Protein abundance in 3-day-old wild-type Arabidopsis thaliana seedlings grown at 22 °C (rows 1–227 of 2279)

Whole wild-type Arabidopsis seedlings were grown for three days at 22 °C and their total protein content was measured by label-free mass spectrometry. These plants are the unstressed reference in a study of the heat-acclimation response and of two FKBP-type peptidyl-prolyl isomerases, ROF1 and ROF2.

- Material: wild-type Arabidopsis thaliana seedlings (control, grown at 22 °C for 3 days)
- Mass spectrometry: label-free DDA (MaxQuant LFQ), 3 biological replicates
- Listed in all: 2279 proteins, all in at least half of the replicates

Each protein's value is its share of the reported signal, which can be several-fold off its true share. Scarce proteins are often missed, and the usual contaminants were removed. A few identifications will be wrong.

rank,gene name,name,share (ppm)
1,CRC,12S seed storage protein CRC,71000
2,CRA1,12S seed storage protein CRA1,56000
3,rbcL,Ribulose bisphosphate carboxylase large chain,28000
4,RBCS-3B/RBCS-2B,"Ribulose bisphosphate carboxylase small subunit 3B, chloroplastic",15000
5,A2/A4/A3/…,Elongation factor 1-alpha 2,12000
6,CRB,12S seed storage protein CRB,12000
7,CPN60B1,"Chaperonin 60 subunit beta 1, chloroplastic",10000
8,GAPC1,"Glyceraldehyde-3-phosphate dehydrogenase GAPC1, cytosolic",9500
9,CPN60A1,"Chaperonin 60 subunit alpha 1, chloroplastic",9400
10,RCA,"Ribulose bisphosphate carboxylase/oxygenase activase, chloroplastic",9000
11,MS1,5-methyltetrahydropteroyltriglutamate--homocysteine methyltransferase 1,8000
12,atpB,"ATP synthase subunit beta, chloroplastic",7400
13,CPN20,"20 kDa chaperonin, chloroplastic",7000
14,PGK1,"Phosphoglycerate kinase 1, chloroplastic",6500
15,HSP70-6,"Heat shock 70 kDa protein 6, chloroplastic",6400
16,PBP1,PYK10-binding protein 1,5700
17,TKL-1,"Transketolase-1, chloroplastic",5300
18,BGLU23,Beta-glucosidase 23,5100
19,FBA2,"Fructose-bisphosphate aldolase 2, chloroplastic",5000
20,LOS1,Elongation factor 2,4800
21,CAT2,Catalase-2,4800
22,HSP70-1,Heat shock 70 kDa protein 1,4700
23,RBCS-1A,"Ribulose bisphosphate carboxylase small subunit 1A, chloroplastic",4700
24,TUFA,"Elongation factor Tu, chloroplastic",4600
25,MDH1,"Malate dehydrogenase 1, cytoplasmic",4500
26,GLL23,Inactive GDSL esterase/lipase-like protein 23,4500
27,PSBO2,"Oxygen-evolving enhancer protein 1-2, chloroplastic",4400
28,PSBQ1,"Oxygen-evolving enhancer protein 3-1, chloroplastic",4400
29,FBA6,"Fructose-bisphosphate aldolase 6, cytosolic",4100
30,RPL12C/RPL12A,Large ribosomal subunit protein bL12cx,4100
31,LHCB1.2/LHCB1.1/LHCB1.3,"Chlorophyll a-b binding protein 3, chloroplastic",4000
32,AT2S4,2S seed storage protein 4,3900
33,GAPB,"Glyceraldehyde-3-phosphate dehydrogenase GAPB, chloroplastic",3900
34,At5g08690/At5g08670/At5g08680,"ATP synthase subunit beta-2, mitochondrial",3800
35,CLPC1,"Chaperone protein ClpC1, chloroplastic",3800
36,JAL34,Jacalin-related lectin 34,3700
37,ENO2,Bifunctional enolase 2/transcriptional activator,3700
38,ICL,Isocitrate lyase,3500
39,LHCB5,"Chlorophyll a-b binding protein CP26, chloroplastic",3400
40,HSP90-5,"Heat shock protein 90-5, chloroplastic",3200
41,SAHH1,Adenosylhomocysteinase 1,3200
42,ACT7,Actin-7,3100
43,CRD,12S seed storage protein CRD,3100
44,PAP85,Vicilin-like seed storage protein At3g22640,3100
45,AT2S3,2S seed storage protein 3,3100
46,CTIMC,"Triosephosphate isomerase, cytosolic",2900
47,GLN2,"Glutamine synthetase, chloroplastic/mitochondrial",2900
48,BCA1,"Beta carbonic anhydrase 1, chloroplastic",2900
49,MLS,Malate synthase,2800
50,ACO3,"Aconitate hydratase 3, mitochondrial",2700
51,PED1,"3-ketoacyl-CoA thiolase 2, peroxisomal",2700
52,GAPA1,"Glyceraldehyde-3-phosphate dehydrogenase GAPA1, chloroplastic",2600
53,GRF1,14-3-3-like protein GF14 chi,2600
54,NSP1,Thiohydroximate-O-sulfate sulfur/sulfate-lyase (nitrile-forming) NSP1,2500
55,HSP90-3,Heat shock protein 90-3,2500
56,TUBA4/TUBA2,Tubulin alpha-4 chain,2500
57,RPS8A,Small ribosomal subunit protein eS8z,2500
58,LTP2,Non-specific lipid-transfer protein 2,2400
59,RPL4A,Large ribosomal subunit protein uL4z,2400
60,PSBP1,"Oxygen-evolving enhancer protein 2-1, chloroplastic",2400
61,BAS1,"2-Cys peroxiredoxin BAS1, chloroplastic",2300
62,RPS4A/RPS4B,Small ribosomal subunit protein eS4z,2300
63,BIP2,Heat shock 70 kDa protein BIP2,2300
64,GLO2,Glycolate oxidase 2,2300
65,AVP1,Pyrophosphate-energized vacuolar membrane proton pump 1,2200
66,RPS3A,Small ribosomal subunit protein uS3z,2200
67,CPN60,"Chaperonin CPN60, mitochondrial",2200
68,TUBB3/TUBB2,Tubulin beta-3 chain,2200
69,FBA8,"Fructose-bisphosphate aldolase 8, cytosolic",2200
70,AAC1,"ADP,ATP carrier protein 1, mitochondrial",2200
71,RBG8,Glycine-rich RNA-binding protein 8,2200
72,At1g07660,Histone H4,2100
73,HSP90-1,Heat shock protein 90-1,2100
74,PETs,"Polyprotein of EF-Ts, chloroplastic",2100
75,RPP0B,Large ribosomal subunit protein uL10y,2000
76,RPS18A,Small ribosomal subunit protein uS13z/uS13y/uS13x,2000
77,ATPA,"ATP synthase subunit alpha, mitochondrial",2000
78,PGK3,"Phosphoglycerate kinase 3, cytosolic",1900
79,At1g53240,"Malate dehydrogenase 1, mitochondrial",1900
80,GSA2,"Glutamate-1-semialdehyde 2,1-aminomutase 2, chloroplastic",1900
81,RPL12B,Large ribosomal subunit protein uL11y,1900
82,PORB,"Protochlorophyllide reductase B, chloroplastic",1900
83,PSBS,"Photosystem II 22 kDa protein, chloroplastic",1900
84,RPSaA,Small ribosomal subunit protein uS2z,1900
85,RPL6B/RPL6C,Large ribosomal subunit protein eL6y,1900
86,RPL18C,Large ribosomal subunit protein eL18x,1800
87,RPS14B,Small ribosomal subunit protein uS11y,1800
88,RPL13B,Large ribosomal subunit protein eL13z,1800
89,TIF4A-2,Eukaryotic initiation factor 4A-2,1800
90,CP29B,"RNA-binding protein CP29B, chloroplastic",1800
91,RPS6B,Small ribosomal subunit protein eS6y,1800
92,RPL7C,Large ribosomal subunit protein uL30x,1800
93,VHA-A,V-type proton ATPase catalytic subunit A,1700
94,PRXIIE,"Peroxiredoxin-2E, chloroplastic",1700
95,At4g36700,Vicilin-like seed storage protein At4g36700,1700
96,psbC,Photosystem II CP43 reaction center protein,1700
97,ARP1,Large ribosomal subunit protein uL3z,1700
98,PDIL1-1,Protein disulfide isomerase-like 1-1,1700
99,CAM5/CAM6/CAM7/…,Calmodulin-5,1700
100,APX1,"L-ascorbate peroxidase 1, cytosolic",1700
101,At3g58610,"Ketol-acid reductoisomerase, chloroplastic",1700
102,ASP1,"Aspartate aminotransferase, mitochondrial",1700
103,Lhcb6,"Chlorophyll a-b binding protein, chloroplastic",1700
104,GLU1,"Ferredoxin-dependent glutamate synthase 1, chloroplastic/mitochondrial",1600
105,petA,Cytochrome f,1600
106,RPS27AC/RPS27AB/RPS27AA,Ubiquitin-ribosomal protein eS31x fusion protein,1600
107,RPS9B,Small ribosomal subunit protein uS4z,1600
108,GSTF8,"Glutathione S-transferase F8, chloroplastic",1600
109,NAI2,TSA1-like protein,1600
110,RPL22B,Large ribosomal subunit protein eL22z,1600
111,At1g57720,Probable elongation factor 1-gamma 2,1600
112,CYP20-3,"Peptidyl-prolyl cis-trans isomerase CYP20-3, chloroplastic",1600
113,GRF3,14-3-3-like protein GF14 psi,1600
114,NDK1,Nucleoside diphosphate kinase 1,1600
115,RPL23AB/RPL23AA,Large ribosomal subunit protein uL23y,1600
116,RPL11B/RPL11A,Large ribosomal subunit protein uL5y/uL5x/uL5w,1600
117,CICDH,Cytosolic isocitrate dehydrogenase [NADP],1500
118,BXL1,Beta-D-xylosidase 1,1500
119,CHLI1,"Magnesium-chelatase subunit ChlI-1, chloroplastic",1500
120,RPL9B,Large ribosomal subunit protein uL6z/uL6y,1500
121,RPS16C,Small ribosomal subunit protein uS9x,1500
122,HEMC,"Porphobilinogen deaminase, chloroplastic",1500
123,At1g30230,Elongation factor 1-delta 1,1500
124,CAT3,Catalase-3,1500
125,At5g19510,Elongation factor 1-beta 2,1400
126,At4g23680,AT4g23680/F9D16_150,1400
127,RPS13B,Small ribosomal subunit protein uS15y,1400
128,UGP1,UTP--glucose-1-phosphate uridylyltransferase 1,1400
129,GER3,Germin-like protein subfamily 3 member 3,1400
130,RPL28A,Large ribosomal subunit protein eL28z,1400
131,TRX3,Thioredoxin H3,1300
132,GRF10,14-3-3-like protein GF14 epsilon,1300
133,HSP90-7,Endoplasmin homolog,1300
134,APA1,Aspartic proteinase A1,1300
135,RPS5A,Small ribosomal subunit protein uS7z,1300
136,RPS20A,Small ribosomal subunit protein uS10z/uS10x,1300
137,MFP2,Peroxisomal fatty acid beta-oxidation multifunctional protein MFP2,1300
138,psbB,Photosystem II CP47 reaction center protein,1300
139,LHCB2.1/LHCB2.2/LHCB2.4,"Chlorophyll a-b binding protein 2.1, chloroplastic",1300
140,RPS2C,Small ribosomal subunit protein uS5x,1300
141,ELF5A-2,Eukaryotic translation initiation factor 5A-2,1300
142,AT2S1,2S seed storage protein 1,1300
143,RPP2B,Large ribosomal subunit protein P2y,1300
144,CHLP,"Geranylgeranyl diphosphate reductase, chloroplastic",1300
145,RPS25E/RPS25A,Small ribosomal subunit protein eS25w,1300
146,TPP2,Tripeptidyl-peptidase 2,1200
147,CDC48A,Cell division control protein 48 homolog A,1200
148,METK4,S-adenosylmethionine synthase 4,1200
149,PSAF,"Photosystem I reaction center subunit III, chloroplastic",1200
150,VHA-B1/VHA-B3,V-type proton ATPase subunit B1,1200
151,psbD,Photosystem II D2 protein,1200
152,RPS19C,Small ribosomal subunit protein eS19x,1200
153,AHA2,"ATPase 2, plasma membrane-type",1200
154,At3g55800,"Sedoheptulose-1,7-bisphosphatase, chloroplastic",1200
155,PREP1,"Presequence protease 1, chloroplastic/mitochondrial",1200
156,CP29A,"29 kDa ribonucleoprotein, chloroplastic",1200
157,PER1,1-Cys peroxiredoxin PER1,1200
158,RPS26B,Small ribosomal subunit protein eS26z,1200
159,RPL5,Large ribosomal subunit protein uL5c,1200
160,At5g22880/At3g46030/At1g07790/…,Histone H2B.10,1200
161,TIG,"Trigger factor-like protein TIG, Chloroplastic",1200
162,TCTP1,Translationally-controlled tumor protein 1,1100
163,PRXQ,"Peroxiredoxin Q, chloroplastic",1100
164,RPL26A,Large ribosomal subunit protein uL24z,1100
165,MOD1,"Enoyl-[acyl-carrier-protein] reductase [NADH], chloroplastic",1100
166,psaD1/PSAD2,"Photosystem I reaction center subunit II-1, chloroplastic",1100
167,SHM1,"Serine hydroxymethyltransferase 1, mitochondrial",1100
168,CPEFG,"Elongation factor G, chloroplastic",1100
169,SHM4,Serine hydroxymethyltransferase 4,1100
170,RPL35A,Large ribosomal subunit protein uL29z,1100
171,At5g40420,Oleosin 21.2 kDa,1100
172,CCaP1,Cytosolic calcium-binding protein 1,1100
173,PSRP2,Small ribosomal subunit protein cS22,1100
174,PSBO1,"Oxygen-evolving enhancer protein 1-1, chloroplastic",1100
175,At2g37660,"Uncharacterized protein At2g37660, chloroplastic",1100
176,CYP18-3,Peptidyl-prolyl cis-trans isomerase CYP18-3,1100
177,TIC110,"Protein TIC110, chloroplastic",1100
178,MDAR5,"Monodehydroascorbate reductase, chloroplastic/mitochondrial",1100
179,RGP2,UDP-arabinopyranose mutase 2,1100
180,HSP70-10,"Heat shock 70 kDa protein 10, mitochondrial",1100
181,LHCB4.1,"Chlorophyll a-b binding protein CP29.1, chloroplastic",1100
182,At5g02240,Uncharacterized protein At5g02240,1100
183,RPL8A,Large ribosomal subunit protein uL2z,1100
184,CSP41B,"Chloroplast stem-loop binding protein of 41 kDa b, chloroplastic",1000
185,CHC2,Clathrin heavy chain 2,1000
186,CYP18-4,Peptidyl-prolyl cis-trans isomerase CYP18-4,1000
187,VDAC1,Mitochondrial outer membrane protein porin 1,1000
188,PSBQ2,"Oxygen-evolving enhancer protein 3-2, chloroplastic",1000
189,CCaP2,Cytosolic calcium-binding protein 2,1000
190,RPS3AB,Small ribosomal subunit protein eS1y,1000
191,OBAP2A,Oil body-associated protein 2A,1000
192,RRF,"Ribosome-recycling factor, chloroplastic",1000
193,GDCST,"Aminomethyltransferase, mitochondrial",1000
194,CRT1,Calreticulin-1,990
195,RPL5A,Large ribosomal subunit protein uL18z,990
196,PDX11,Pyridoxal 5'-phosphate synthase subunit PDX1.1,990
197,RPS12C,Small ribosomal subunit protein eS12y,980
198,RPL3A,Large ribosomal subunit protein uL3c,980
199,RPS15AA,Small ribosomal subunit protein uS8z/uS8w,980
200,CP31A,"31 kDa ribonucleoprotein, chloroplastic",980
201,GGAT1,Glutamate--glyoxylate aminotransferase 1,980
202,RPL10A/RPL10B,Large ribosomal subunit protein uL16z,970
203,PER69,Peroxidase 69,960
204,GDH2,Glutamate dehydrogenase 2,960
205,ADK1,Adenosine kinase 1,950
206,HSP70-4,Heat shock 70 kDa protein 4,940
207,RPL23A,Large ribosomal subunit protein uL14x/uL14z/uL14y,940
208,ASP2,"Aspartate aminotransferase, cytoplasmic isozyme 1",940
209,HSD1,11-beta-hydroxysteroid dehydrogenase 1B,930
210,AAE3,Oxalate--CoA ligase,930
211,PCAP1,Plasma membrane-associated cation-binding protein 1,930
212,RPL15,Large ribosomal subunit protein uL15c,930
213,psbE,Cytochrome b559 subunit alpha,910
214,T22H22.25,Glycoprotein membrane GPI-anchored,910
215,BTF3,Basic transcription factor 3,900
216,MRH10.13,"HAD superfamily, subfamily IIIB acid phosphatase",900
217,PCK1,Phosphoenolpyruvate carboxykinase (ATP) 1,890
218,ACT2,Actin-2,890
219,RBG7,Glycine-rich RNA-binding protein 7,890
220,MPT3,"Mitochondrial phosphate carrier protein 3, mitochondrial",880
221,RPL1,Large ribosomal subunit protein uL1c,880
222,TRG1,alpha-D-xyloside xylohydrolase,880
223,VDAC3,Mitochondrial outer membrane protein porin 3,880
224,TIM,"Triosephosphate isomerase, chloroplastic",870
225,RAN1/RAN3/RAN2,GTP-binding nuclear protein Ran-1,870
226,LHCA3,"Photosystem I chlorophyll a/b-binding protein 3-1, chloroplastic",860
227,lea32,LEA,860

Seed storage proteins, the 12S cruciferins and 2S albumins, are still among the most abundant proteins, as expected in seedlings this young, alongside Rubisco and chloroplast chaperonins. Isocitrate lyase and malate synthase, the glyoxylate cycle enzymes that convert stored seed oil into sugar after germination, are also prominent.